Trifunctional UDP-glucose 4,6-dehydratase/UDP-4-keto-6-deoxy-D-glucose 3,5-epimerase/UDP-4-keto-L-rhamnose-reductase RHM2 (RHM2) in Arabidopsis thaliana

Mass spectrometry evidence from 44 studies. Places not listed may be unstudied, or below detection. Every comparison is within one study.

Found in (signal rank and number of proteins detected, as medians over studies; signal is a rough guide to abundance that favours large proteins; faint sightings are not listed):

* mature pollen — #920 of 3700 (1 study)
* rosette — #780 of 2500 (3 studies, 760 to 2500)
* leaf epidermis (Arabidopsis thaliana with Fusarium graminearum) — #1100 of 3600 (1 study)
* leaf epidermis — #1100 of 3700 (1 study)
* root — #1600 of 6600 (5 studies, 350 to 2400)
* seedling (Arabidopsis thaliana with Actinacidiphila bryophytorum) — #1100 of 2400 (1 study)
* seedling (Arabidopsis thaliana with Actinacidiphila cocklensis) — #1100 of 2400 (1 study)
* leaf — #1400 of 3100 (4 studies, 460 to 2000)
* seedling — #1600 of 4200 (16 studies, middle half 760 to 2400)
* seed — #2300 of 7800 (1 study)
* shoot — #1900 of 4400 (5 studies, 1000 to 2900)
* cell suspension culture — #2100 of 4800 (1 study)
* cultured cells — #2300 of 5100 (2 studies, 2200 to 2400)
* whole plant — #2400 of 4600 (5 studies, 920 to 3900)

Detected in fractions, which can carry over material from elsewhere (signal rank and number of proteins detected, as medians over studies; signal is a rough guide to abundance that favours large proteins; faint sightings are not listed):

* pollen, mitochondria — #210 of 880 (1 study)
* cultured cells, clathrin-coated vesicles — #650 of 3400 (1 study)
* hypocotyl, cytosol — #790 of 2900 (1 study)

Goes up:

* gun1-101 clpc1 double mutant (20 days) vs wild type (11 days) — seedlings of Arabidopsis thaliana Col-0 — 2x (n=3)

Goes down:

* cold (5 °C, 7 days) at low light vs 20 °C at standard light, both with dexamethasone — leaves of hydroponically grown Arabidopsis thaliana plants carrying dexamethasone-inducible Agrobacterium ipt (DEX:IPT) — 5.8x
* 24 h white light vs 0 h (etiolated) — whole seedlings of Arabidopsis thaliana Col-0 grown 3 days in the dark — 1.8x (n=3)
* 48 h white light vs 0 h (etiolated) — whole seedlings of Arabidopsis thaliana Col-0 grown 3 days in the dark — 1.9x (n=3)
* 72 h white light vs 0 h (etiolated) — whole seedlings of Arabidopsis thaliana Col-0 grown 3 days in the dark — 2.6x (n=3)
* 96 h white light vs 0 h (etiolated) — whole seedlings of Arabidopsis thaliana Col-0 grown 3 days in the dark — 2.1x (n=3)
* var1-1 mutant vs wild type, under cold stress at 12 °C — whole Arabidopsis thaliana plants — 1.6x (n=3)
* carbon starvation vs control with carbon, in atg5 knockout — Arabidopsis thaliana plants — 1.5x (n=4)
* carbon starvation vs control with carbon, in atg8 nine-gene mutant — Arabidopsis thaliana plants — 1.5x (n=4)